# LOC100285246 – 40S ribosomal protein S18, Zea mays [B4G286]

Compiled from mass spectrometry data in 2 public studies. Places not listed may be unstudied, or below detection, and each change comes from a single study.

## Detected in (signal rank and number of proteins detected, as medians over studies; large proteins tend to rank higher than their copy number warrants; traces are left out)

  leaf | rank 300 of 1500 (1 study)

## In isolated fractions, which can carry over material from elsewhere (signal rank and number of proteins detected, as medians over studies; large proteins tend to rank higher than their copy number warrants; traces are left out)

  root, soluble fraction | rank 16 of 1100 (1 study)

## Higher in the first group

  leaves of popcorn maize seedlings of the osmotic-tolerant inbred line 1824-2; PEG osmotic stress vs control in tolerant line: 1.6× (n=3)
  leaves of popcorn maize seedlings of the osmotic-sensitive inbred line 1877-3; PEG osmotic stress vs control in sensitive line: 11× (n=3)